== HexCer 44:1;O2 ==

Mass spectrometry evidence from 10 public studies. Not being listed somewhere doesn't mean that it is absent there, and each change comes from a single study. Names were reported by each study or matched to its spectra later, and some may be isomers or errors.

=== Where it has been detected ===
skeletal muscle (Danio rerio)	1 study
HEK293 cells (Homo sapiens)	1 study
22Rv1 cells (Homo sapiens)	1 study
frontal cortex (Homo sapiens)	1 study
RCC4 cells (Homo sapiens)	1 study
C2C12 cells (Mus musculus)	1 study
eye (Mus musculus)	1 study
liver (Mus musculus)	1 study
mPDAC1 cells (Mus musculus)	1 study
pancreatic cancer cells (Mus musculus)	1 study
cerebral cortex (Mus musculus)	1 study
hippocampus (Rattus norvegicus)	1 study

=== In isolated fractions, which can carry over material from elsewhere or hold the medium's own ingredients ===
frontal cortex, extracellular vesicles (Homo sapiens)	1 study
skeletal muscle, mitochondria (Mus musculus)	1 study

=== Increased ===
lipid-depleted vs lipid-replete serum, in RPMI — KrasG12D; Trp53-null mouse pancreatic ductal adenocarcinoma cells (mPDAC1) cultured in RPMI-1640 — 3.4x (n=3)
lipid-depleted vs lipid-replete serum, in TIFM — KrasG12D; Trp53-null mouse pancreatic ductal adenocarcinoma cells (mPDAC1) cultured in TIFM — 2.5x (n=3)

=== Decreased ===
arginine supplementation (1.149 mM) vs none, in TIFM with lipid-replete serum — KrasG12D; Trp53-null mouse pancreatic ductal adenocarcinoma cells (mPDAC1) cultured in TIFM supplemented with 1.149 mM arginine vs KrasG12D; Trp53-null mouse pancreatic ductal adenocarcinoma cells (mPDAC1) cultured in TIFM — 2.1x (n=3)